== sod2 (Superoxide dismutase), Danio rerio ==

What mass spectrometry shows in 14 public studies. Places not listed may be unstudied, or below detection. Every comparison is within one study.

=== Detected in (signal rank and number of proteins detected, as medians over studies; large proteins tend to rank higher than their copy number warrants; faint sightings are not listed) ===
• ventricle  no. 150 of 5000 (1 study)
• atrium  no. 200 of 5300 (1 study)
• endothelial cells  no. 240 of 2000 (1 study)
• larval trunk  no. 540 of 5700 (1 study)
• heart  no. 250 of 1200 (1 study)
• liver  no. 400 of 3000 (2 studies, 370 to 440)
• heart ventricle  no. 180 of 440 (1 study)
• heart atrium  no. 250 of 830 (1 study)
• eye  no. 600 of 2700 (1 study)
• testis  no. 500 of 1100 (1 study)
• tectum and habenula  no. 470 of 720 (1 study)
• embryo  no. 1100 of 3800 (1 study)
• sperm  no. 1600 of 4700 (1 study)
• gastrointestinal tract  no. 1000 of 1700 (1 study)
• PAC2 cells  no. 2500 of 6400 (1 study)

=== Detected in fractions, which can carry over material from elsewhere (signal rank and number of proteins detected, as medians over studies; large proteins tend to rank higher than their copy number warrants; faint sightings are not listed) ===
• retina photoreceptors, outer segments  no. 170 of 1000 (1 study)

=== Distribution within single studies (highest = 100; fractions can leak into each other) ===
• fractions of heart ventricle: whole 100